## stag2a (Cohesin subunit SA), Danio rerio [A0A8M1NE13]

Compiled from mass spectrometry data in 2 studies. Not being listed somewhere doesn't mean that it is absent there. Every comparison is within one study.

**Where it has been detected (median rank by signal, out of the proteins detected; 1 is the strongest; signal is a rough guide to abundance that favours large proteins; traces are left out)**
  larval trunk	no. 4000 of 5700 (1 study)

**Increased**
  day 14 (stationary phase) vs day 8 (exponential phase) — zebrafish PAC2 embryonic cell line cultured cells — 2× (n=4)
  day 18 (early stationary phase) vs day 7 (mid-exponential phase) — zebrafish PAC2 embryonic cell line cultured cells — 1.6× (n=3)